Title: Felis catus RAP1B (small monomeric GTPase) [M3XEM4]

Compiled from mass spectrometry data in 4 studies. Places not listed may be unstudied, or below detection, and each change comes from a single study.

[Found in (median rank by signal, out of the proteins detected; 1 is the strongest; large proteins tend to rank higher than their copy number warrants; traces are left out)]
- oocytes — #450 of 3200 (1 study)
- blood serum — #350 of 1600 (1 study)
- renal medulla — #570 of 2400 (1 study)
- renal cortex — #620 of 2600 (1 study)
- connective tissue — #660 of 1800 (1 study)
- skeletal muscle — #1200 of 2100 (1 study)